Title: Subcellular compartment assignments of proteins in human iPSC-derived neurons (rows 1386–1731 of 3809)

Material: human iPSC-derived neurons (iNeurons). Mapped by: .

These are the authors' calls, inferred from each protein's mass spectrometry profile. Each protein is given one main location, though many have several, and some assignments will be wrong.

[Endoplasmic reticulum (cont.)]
Gene	Description	Note
ZFYVE16	Zinc finger FYVE domain-containing protein 16	annotated in UniProt as cytoplasm and early endosome membrane
ZFYVE27	Protrudin	
ZMPSTE24	CAAX prenyl protease 1 homolog	
ZNF451	E3 SUMO-protein ligase ZNF451	annotated in UniProt as nucleus and pml body
ZW10	Centromere/kinetochore protein zw10 homolog	

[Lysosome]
Gene	Description	Note
ABCC10	ATP-binding cassette sub-family C member 10	annotated in UniProt as cell membrane and basolateral cell membrane
ACP2	Lysosomal acid phosphatase	
APEX1	DNA repair nuclease/redox regulator APEX1	annotated in UniProt as nucleus and nucleolus
ARSA	Arylsulfatase A	
ARSB	Arylsulfatase B	
BLOC1S1	Biogenesis of lysosome-related organelles complex 1 subunit 1	
BORCS5	BLOC-1-related complex subunit 5	
BORCS6	BLOC-1-related complex subunit 6	
BORCS7	BLOC-1-related complex subunit 7	
BORCS8	BLOC-1-related complex subunit 8	
CLCN6	H(+)/Cl(-) exchange transporter 6	
CLN3	Battenin	
CLN5	Bis(monoacylglycero)phosphate synthase CLN5	
CPVL	Probable serine carboxypeptidase CPVL	
CTSB	Cathepsin B	
CTSC	Dipeptidyl peptidase 1	
CTSL	Procathepsin L	
DCUN1D5	DCN1-like protein 5	annotated in UniProt as nucleus and cytoplasm
DPP7	Dipeptidyl peptidase 2	
ENPP4	Bis(5'-adenosyl)-triphosphatase ENPP4	annotated in UniProt as cell membrane
FTL	Ferritin light chain	
FUCA1	Tissue alpha-L-fucosidase	
FUCA2	Plasma alpha-L-fucosidase	annotated in UniProt as secreted
GAA	Lysosomal alpha-glucosidase	
GALC	Galactocerebrosidase	
GALNS	N-acetylgalactosamine-6-sulfatase	
GBA1	Lysosomal acid glucosylceramidase	
GDAP2	Ganglioside-induced differentiation-associated protein 2	
GGH	Gamma-glutamyl hydrolase	
GLA	Alpha-galactosidase A	
GLB1	Beta-galactosidase	
GM2A	Ganglioside GM2 activator	
GNS	N-acetylglucosamine-6-sulfatase	
GPR155	Lysosomal cholesterol signaling protein	
HEXA	Beta-hexosaminidase subunit alpha	
HEXB	Beta-hexosaminidase subunit beta	
HPF1	Histone PARylation factor 1	annotated in UniProt as chromosome and nucleus
IDS	Iduronate 2-sulfatase	
ILKAP	Integrin-linked kinase-associated serine/threonine phosphatase 2C	annotated in UniProt as cytoplasm
LAMP1	Lysosome-associated membrane glycoprotein 1	
LAMTOR1	Ragulator complex protein LAMTOR1	
LAMTOR2	Ragulator complex protein LAMTOR2	
LAMTOR3	Ragulator complex protein LAMTOR3	
LAMTOR4	Ragulator complex protein LAMTOR4	
LAMTOR5	Ragulator complex protein LAMTOR5	
LGMN	Legumain	
LIPA	Lysosomal acid lipase/cholesteryl ester hydrolase	
LRP11	Low-density lipoprotein receptor-related protein 11	
MAN2B1	Lysosomal alpha-mannosidase	
MAN2B2	Epididymis-specific alpha-mannosidase	annotated in UniProt as secreted
MCOLN1	Mucolipin-1	
MFSD11	UNC93-like protein MFSD11	
NAAA	N-acylethanolamine-hydrolyzing acid amidase	
NAGA	Alpha-N-acetylgalactosaminidase	
NAGLU	Alpha-N-acetylglucosaminidase	
NEU1	Sialidase-1	
NPC1	NPC intracellular cholesterol transporter 1	
PIP4P1	Type 1 phosphatidylinositol 4,5-bisphosphate 4-phosphatase	
PIP4P2	Type 2 phosphatidylinositol 4,5-bisphosphate 4-phosphatase	
PLA2G15	Lysosomal phospholipase A and acyltransferase	
PLBD2	Putative phospholipase B-like 2	
PLD3	5'-3' exonuclease PLD3	
POU2F1	POU domain, class 2, transcription factor 1	annotated in UniProt as nucleus
PPT1	Palmitoyl-protein thioesterase 1	
PRCP	Lysosomal Pro-X carboxypeptidase	
RNF13	E3 ubiquitin-protein ligase RNF13	
RPA1	Replication protein A 70 kDa DNA-binding subunit	annotated in UniProt as nucleus and pml body
SCARB2	Lysosome membrane protein 2	
SCPEP1	Retinoid-inducible serine carboxypeptidase	annotated in UniProt as secreted
SCRN3	Secernin-3	
SERINC3	Serine incorporator 3	annotated in UniProt as cell membrane and Golgi
SGSH	N-sulphoglucosamine sulphohydrolase	
SIAE	Sialate O-acetylesterase	
SIDT2	SID1 transmembrane family member 2	
SLC12A9	Solute carrier family 12 member 9	
SLC2A6	Solute carrier family 2, facilitated glucose transporter member 6	
SLC35F6	Solute carrier family 35 member F6	
SLC38A7	Sodium-coupled neutral amino acid transporter 7	
SLC38A9	Neutral amino acid transporter 9	
SLC45A1	Proton-associated sugar transporter A	
SMPD1	Sphingomyelin phosphodiesterase	
SNX16	Sorting nexin-16	
SPG21	Maspardin	
STARD3NL	STARD3 N-terminal-like protein	
TBC1D9	TBC1 domain family member 9	
TCEA1	Transcription elongation factor A protein 1	annotated in UniProt as nucleus
TMEM106B	Transmembrane protein 106B	
TMEM130	Transmembrane protein 130	annotated in UniProt as Golgi
TMEM192	Transmembrane protein 192	
TMEM59	Transmembrane protein 59	
TSPAN3	Tetraspanin-3	
VAMP7	Vesicle-associated membrane protein 7	
VPS39	Vam6/Vps39-like protein	
VPS41	Vacuolar protein sorting-associated protein 41 homolog	
VTI1B	Vesicle transport through interaction with t-SNAREs homolog 1B	

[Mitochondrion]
Gene name	Description	Note
AARS2	Alanine--tRNA ligase, mitochondrial	
AASS	Alpha-aminoadipic semialdehyde synthase, mitochondrial	
ABAT	4-aminobutyrate aminotransferase, mitochondrial	
ABCB10	ATP-binding cassette sub-family B member 10, mitochondrial	
ABCB7	Iron-sulfur clusters transporter ABCB7, mitochondrial	
ABCB8	Mitochondrial potassium channel ATP-binding subunit	
ABHD10	Palmitoyl-protein thioesterase ABHD10, mitochondrial	
ACAA2	3-ketoacyl-CoA thiolase, mitochondrial	
ACAD8	Isobutyryl-CoA dehydrogenase, mitochondrial	
ACAD9	Complex I assembly factor ACAD9, mitochondrial	
ACADS	Short-chain specific acyl-CoA dehydrogenase, mitochondrial	
ACADSB	Short/branched chain specific acyl-CoA dehydrogenase, mitochondrial	
ACAT1	Acetyl-CoA acetyltransferase, mitochondrial	
ACHE	Acetylcholinesterase	annotated in UniProt as synapse and secreted
ACO2	Aconitate hydratase, mitochondrial	
ACOT13	Acyl-coenzyme A thioesterase 13	
ACOT2	Acyl-coenzyme A thioesterase 2, mitochondrial	
ACOT9	Acyl-coenzyme A thioesterase 9, mitochondrial	
ACSF3	Malonate--CoA ligase ACSF3, mitochondrial	
ACYP1	Acylphosphatase-1	
ADCK1	AarF domain-containing protein kinase 1	
ADCK5	Uncharacterized aarF domain-containing protein kinase 5	annotated in UniProt as membrane
AFG3L2	Mitochondrial inner membrane m-AAA protease component AFG3L2	
AGK	Acylglycerol kinase, mitochondrial	
AGPAT5	1-acyl-sn-glycerol-3-phosphate acyltransferase epsilon	
AK3	GTP:AMP phosphotransferase AK3, mitochondrial	
AK4	Adenylate kinase 4, mitochondrial	
AKAP1	A-kinase anchor protein 1, mitochondrial	
ALDH1A1	Aldehyde dehydrogenase 1A1	annotated in UniProt as cytoplasm and cytosol
ALDH1B1	Aldehyde dehydrogenase X, mitochondrial	
ALDH1L2	Mitochondrial 10-formyltetrahydrofolate dehydrogenase	
ALDH2	Aldehyde dehydrogenase, mitochondrial	
ALDH4A1	Delta-1-pyrroline-5-carboxylate dehydrogenase, mitochondrial	
ALDH5A1	Succinate-semialdehyde dehydrogenase, mitochondrial	
ALDH6A1	Methylmalonate-semialdehyde/malonate-semialdehyde dehydrogenase [acylating], mitochondrial	
ALDH7A1	Alpha-aminoadipic semialdehyde dehydrogenase	
ALDH9A1	4-trimethylaminobutyraldehyde dehydrogenase	annotated in UniProt as cytoplasm and cytosol
AMIGO2	Amphoterin-induced protein 2	annotated in UniProt as cell membrane and nucleus
ANKRD13A	Ankyrin repeat domain-containing protein 13A	annotated in UniProt as cell membrane and late endosome
APOO	MICOS complex subunit MIC26	
APOOL	MICOS complex subunit MIC27	
ARG2	Arginase-2, mitochondrial	
ARL10	ADP-ribosylation factor-like protein 10	
ARMC1	Armadillo repeat-containing protein 1	
ARMCX1	Armadillo repeat-containing X-linked protein 1	
ARMCX2	Armadillo repeat-containing X-linked protein 2	
ATAD1	Outer mitochondrial transmembrane helix translocase	
ATAD3A	ATPase family AAA domain-containing protein 3A	
ATP5F1A	ATP synthase F(1) complex subunit alpha, mitochondrial	
ATP5F1B	ATP synthase F(1) complex subunit beta, mitochondrial	
ATP5F1C	ATP synthase F(1) complex subunit gamma, mitochondrial	
ATP5F1D	ATP synthase F(1) complex subunit delta, mitochondrial	
ATP5IF1	ATPase inhibitor, mitochondrial	
ATP5ME	ATP synthase F(0) complex subunit e, mitochondrial	
ATP5MG	ATP synthase F(0) complex subunit g, mitochondrial	
ATP5MJ	ATP synthase F(0) complex subunit j, mitochondrial	
ATP5MK	ATP synthase F(0) complex subunit k, mitochondrial	
ATP5PB	ATP synthase peripheral stalk subunit b, mitochondrial	
ATP5PD	ATP synthase peripheral stalk subunit d, mitochondrial	
ATP5PF	ATP synthase peripheral stalk subunit F6, mitochondrial	
ATP5PO	ATP synthase peripheral stalk subunit OSCP, mitochondrial	
ATPAF1	ATP synthase mitochondrial F1 complex assembly factor 1	
ATPAF2	ATP synthase mitochondrial F1 complex assembly factor 2	
AUH	Methylglutaconyl-CoA hydratase, mitochondrial	
B4DLN1	Mitochondrial dicarboxylate carrier	
BCAT2	Branched-chain-amino-acid aminotransferase, mitochondrial	
BCKDHB	2-oxoisovalerate dehydrogenase subunit beta, mitochondrial	
BCKDK	Branched-chain alpha-ketoacid dehydrogenase kinase	
BCS1L	Mitochondrial chaperone BCS1	
BDH1	D-beta-hydroxybutyrate dehydrogenase, mitochondrial	
BNIP3	BCL2/adenovirus E1B 19 kDa protein-interacting protein 3	
BNIP3L	BCL2/adenovirus E1B 19 kDa protein-interacting protein 3-like	
BSG	Basigin	annotated in UniProt as melanosome and cell membrane
C1QBP	Complement component 1 Q subcomponent-binding protein, mitochondrial	
C3orf33	Protein C3orf33	annotated in UniProt as membrane and secreted
C8orf82	UPF0598 protein C8orf82	
CAMK1	Calcium/calmodulin-dependent protein kinase type 1	annotated in UniProt as cytoplasm and nucleus
CAPZA1	F-actin-capping protein subunit alpha-1	annotated in UniProt as cytoplasm and cytoskeleton
CARS2	Probable cysteine--tRNA ligase, mitochondrial	
CBR4	3-oxoacyl-[acyl-carrier-protein] reductase	
CCDC127	Coiled-coil domain-containing protein 127	
CCDC51	Mitochondrial potassium channel	
CCDC90B	Coiled-coil domain-containing protein 90B, mitochondrial	
CD63	CD63 antigen	annotated in UniProt as cell membrane and lysosome
CDC37L1	Hsp90 co-chaperone Cdc37-like 1	annotated in UniProt as cytoplasm
CDH6	Cadherin-6	annotated in UniProt as cell membrane
CEND1	Cell cycle exit and neuronal differentiation protein 1	annotated in UniProt as membrane
CFL2	Cofilin-2	annotated in UniProt as nucleus and cytoplasm
CHCHD3	Coiled-coil-helix-coiled-coil-helix domain containing 3	
CHCHD6	MICOS complex subunit MIC25	
CISD1	CDGSH iron-sulfur domain-containing protein 1	
CLPP	ATP-dependent Clp protease proteolytic subunit, mitochondrial	
CLPX	ATP-dependent clpX-like chaperone, mitochondrial	
CLYBL	Citramalyl-CoA lyase, mitochondrial	
CMC2	COX assembly mitochondrial protein 2 homolog	
COA1	Cytochrome c oxidase assembly factor 1 homolog	
COA3	Cytochrome c oxidase assembly factor 3 homolog, mitochondrial	
COA7	Cytochrome c oxidase assembly factor 7	
COMMD10	COMM domain-containing protein 10	annotated in UniProt as cytoplasm and nucleus
COMMD2	COMM domain-containing protein 2	annotated in UniProt as cytoplasm
COMMD6	COMM domain-containing protein 6	annotated in UniProt as nucleus and cytoplasm
COMT	Catechol O-methyltransferase	annotated in UniProt as cytoplasm and cell membrane
COMTD1	Catechol O-methyltransferase domain-containing protein 1	annotated in UniProt as membrane
COQ3	Ubiquinone biosynthesis O-methyltransferase, mitochondrial	
COQ5	2-methoxy-6-polyprenyl-1,4-benzoquinol methylase, mitochondrial	
COQ6	Ubiquinone biosynthesis monooxygenase COQ6, mitochondrial	
COQ8A	Atypical kinase COQ8A, mitochondrial	
COQ9	Ubiquinone biosynthesis protein COQ9, mitochondrial	
COX11	Cytochrome c oxidase assembly protein COX11, mitochondrial	
COX15	Heme A synthase COX15	
COX17	Cytochrome c oxidase copper chaperone	
COX18	Cytochrome c oxidase assembly protein COX18, mitochondrial	
COX19	Cytochrome c oxidase assembly protein COX19	
COX20	Cytochrome c oxidase assembly protein COX20, mitochondrial	
COX4I1	Cytochrome c oxidase subunit 4 isoform 1, mitochondrial	
COX5A	Cytochrome c oxidase subunit 5A, mitochondrial	
COX5B	Cytochrome c oxidase subunit 5B, mitochondrial	
COX6A1	Cytochrome c oxidase subunit 6A1, mitochondrial	
COX6B1	Cytochrome c oxidase subunit 6B1	
COX6C	Cytochrome c oxidase subunit 6C	
COX7A2	Cytochrome c oxidase subunit 7A2, mitochondrial	
COX7A2L	Cytochrome c oxidase subunit 7A2-like, mitochondrial	
COX7B	Cytochrome c oxidase subunit 7B, mitochondrial	
COX7C	Cytochrome c oxidase subunit 7C, mitochondrial	
CPOX	Oxygen-dependent coproporphyrinogen-III oxidase, mitochondrial	
CPS1	Carbamoyl-phosphate synthase [ammonia], mitochondrial	
CPT2	Carnitine O-palmitoyltransferase 2, mitochondrial	
CRYZ	Quinone oxidoreductase	annotated in UniProt as cytoplasm
CS	Citrate synthase, mitochondrial	
CSNK2A1	Casein kinase II subunit alpha	
CWF19L1	CWF19-like protein 1	
CYB5R1	NADH-cytochrome b5 reductase 1	annotated in UniProt as membrane
CYC1	Cytochrome c1, heme protein, mitochondrial	
CYCS	Cytochrome c	
D2HGDH	D-2-hydroxyglutarate dehydrogenase, mitochondrial	
DARS2	Aspartate--tRNA ligase, mitochondrial	
DBT	Lipoamide acyltransferase component of branched-chain alpha-keto acid dehydrogenase complex, mitochondrial	
DCXR	L-xylulose reductase	annotated in UniProt as membrane
DDX28	Probable ATP-dependent RNA helicase DDX28	
DDX39B	RNA helicase	
DESI1	Desumoylating isopeptidase 1	annotated in UniProt as cytoplasm and nucleus
DGKE	Diacylglycerol kinase epsilon	annotated in UniProt as membrane and cytoplasm
DGLUCY	D-glutamate cyclase, mitochondrial	
DHODH	Dihydroorotate dehydrogenase (quinone), mitochondrial	
DHTKD1	2-oxoadipate dehydrogenase complex component E1	
DLAT	Dihydrolipoyllysine-residue acetyltransferase component of pyruvate dehydrogenase complex, mitochondrial	
DLD	Dihydrolipoyl dehydrogenase, mitochondrial	
DLST	Dihydrolipoyllysine-residue succinyltransferase component of 2-oxoglutarate dehydrogenase complex, mitochondrial	
DMAC2L	ATP synthase subunit s, mitochondrial	
DNAJA3	DnaJ homolog subfamily A member 3, mitochondrial	
DNAJC11	DnaJ homolog subfamily C member 11	
DNAJC19	Mitochondrial import inner membrane translocase subunit TIM14	
DNLZ	DNL-type zinc finger protein	
DOCK4	Dedicator of cytokinesis protein 4	annotated in UniProt as cell membrane and cell projection
DTYMK	Thymidylate kinase	
DUSP12	Dual specificity protein phosphatase 12	annotated in UniProt as nucleus and cytoplasm
DUT	Deoxyuridine 5'-triphosphate nucleotidohydrolase, mitochondrial	
DZIP3	E3 ubiquitin-protein ligase DZIP3	annotated in UniProt as cytoplasm
ECHDC1	Ethylmalonyl-CoA decarboxylase	annotated in UniProt as cytoplasm and cytosol
ECHS1	Enoyl-CoA hydratase, mitochondrial	
ENDOG	Endonuclease G, mitochondrial	
ERAL1	GTPase Era, mitochondrial	
ETFA	Electron transfer flavoprotein subunit alpha, mitochondrial	
ETFB	Electron transfer flavoprotein subunit beta	
ETFDH	Electron transfer flavoprotein-ubiquinone oxidoreductase, mitochondrial	
ETHE1	Persulfide dioxygenase ETHE1, mitochondrial	
EXD2	Exonuclease 3'-5' domain-containing protein 2	
EXOG	Nuclease EXOG, mitochondrial	
FADS3	Fatty acid desaturase 3	annotated in UniProt as endoplasmic reticulum
FAHD1	Oxaloacetate tautomerase FAHD1, mitochondrial	
FAHD2A	Oxaloacetate tautomerase FAHD2A, mitochondrial	
FAM136A	Protein FAM136A	
FAM162A	Protein FAM162A	
FAM174A	Membrane protein FAM174A	annotated in UniProt as membrane
FAM210A	Protein FAM210A	
FARS2	Phenylalanine--tRNA ligase, mitochondrial	
FASTKD2	FAST kinase domain-containing protein 2, mitochondrial	
FASTKD5	FAST kinase domain-containing protein 5, mitochondrial	
FECH	Ferrochelatase, mitochondrial	
FH	Fumarate hydratase, mitochondrial	
FOXRED1	FAD-dependent oxidoreductase domain-containing protein 1	
FUNDC1	FUN14 domain-containing protein 1	
FUNDC2	FUN14 domain-containing protein 2	
FXN	Frataxin, mitochondrial	
GADD45GIP1	Large ribosomal subunit protein mL64	
GARNL3	GTPase-activating Rap/Ran-GAP domain-like protein 3	
GATB	Glutamyl-tRNA(Gln) amidotransferase subunit B, mitochondrial	
GATM	Glycine amidinotransferase, mitochondrial	
GCDH	Glutaryl-CoA dehydrogenase, mitochondrial	
GCN1	Stalled ribosome sensor GCN1	annotated in UniProt as cytoplasm
GCSH	Glycine cleavage system H protein, mitochondrial	
GDAP1	Ganglioside-induced differentiation-associated protein 1	
GFM2	Ribosome-releasing factor 2, mitochondrial	
GHITM	Growth hormone-inducible transmembrane protein	
GK	Glycerol kinase	
GLDC	Glycine dehydrogenase (decarboxylating), mitochondrial	
GLRX5	Glutaredoxin-related protein 5, mitochondrial	
GLS	Glutaminase kidney isoform, mitochondrial	
GLUD1	Glutamate dehydrogenase 1, mitochondrial	
GOT2	Aspartate aminotransferase, mitochondrial	
GPAM	Glycerol-3-phosphate acyltransferase 1, mitochondrial	
GPC3	Glypican-3	
GPD2	Glycerol-3-phosphate dehydrogenase, mitochondrial	
GRHPR	Glyoxylate reductase/hydroxypyruvate reductase	
GRPEL1	GrpE protein homolog 1, mitochondrial	
GSTA4	Glutathione S-transferase A4	annotated in UniProt as cytoplasm
GTPBP10	GTP-binding protein 10	annotated in UniProt as nucleus and nucleolus
GUK1	Guanylate kinase	
HADHA	Trifunctional enzyme subunit alpha, mitochondrial	
HAGH	Hydroxyacylglutathione hydrolase, mitochondrial	
HCCS	Holocytochrome c-type synthase	
HDHD5	Haloacid dehalogenase-like hydrolase domain-containing 5	
HIBADH	3-hydroxyisobutyrate dehydrogenase, mitochondrial	
HIBCH	3-hydroxyisobutyryl-CoA hydrolase, mitochondrial	
HINT2	Adenosine 5'-monophosphoramidase HINT2	
HSD17B10	3-hydroxyacyl-CoA dehydrogenase type-2	
HSD17B8	(3R)-3-hydroxyacyl-CoA dehydrogenase	
HSDL1	Inactive hydroxysteroid dehydrogenase-like protein 1	
HSDL2	Hydroxysteroid dehydrogenase-like protein 2	
HSPA9	Stress-70 protein, mitochondrial	
HSPD1	60 kDa heat shock protein, mitochondrial	
HSPE1	10 kDa heat shock protein, mitochondrial	
IARS2	Isoleucine--tRNA ligase, mitochondrial	
IBA57	Iron-sulfur cluster assembly factor IBA57, mitochondrial	
IDH2	Isocitrate dehydrogenase [NADP], mitochondrial	
IDH3A	Isocitrate dehydrogenase [NAD] subunit alpha, mitochondrial	
IDH3B	Isocitrate dehydrogenase [NAD] subunit beta, mitochondrial	
IDH3G	Isocitrate dehydrogenase [NAD] subunit gamma, mitochondrial	
ILF3	Interleukin enhancer-binding factor 3	annotated in UniProt as nucleus and nucleolus
IMMT	MICOS complex subunit MIC60	
ISCA1	Iron-sulfur cluster assembly 1 homolog, mitochondrial	
ISCU	Iron-sulfur cluster assembly enzyme ISCU	
IVD	Isovaleryl-CoA dehydrogenase, mitochondrial	
KEAP1	Kelch-like ECH-associated protein 1	annotated in UniProt as cytoplasm and nucleus
KIAA1191	Putative monooxygenase p33MONOX	annotated in UniProt as cytoplasm
KIF21B	Kinesin-like protein KIF21B	annotated in UniProt as cytoplasm and cytoskeleton
KYAT3	Kynurenine--oxoglutarate transaminase 3	
LACTB	Serine beta-lactamase-like protein LACTB, mitochondrial	
LARS2	Leucine--tRNA ligase, mitochondrial	
LETM1	Mitochondrial proton/calcium exchanger protein	
LETMD1	LETM1 domain-containing protein 1	
LMBR1	Limb region 1 protein homolog	annotated in UniProt as membrane
LONP1	Lon protease homolog, mitochondrial	
LYRM7	Complex III assembly factor LYRM7	
MAIP1	m-AAA protease-interacting protein 1, mitochondrial	
MALSU1	Mitochondrial assembly of ribosomal large subunit protein 1	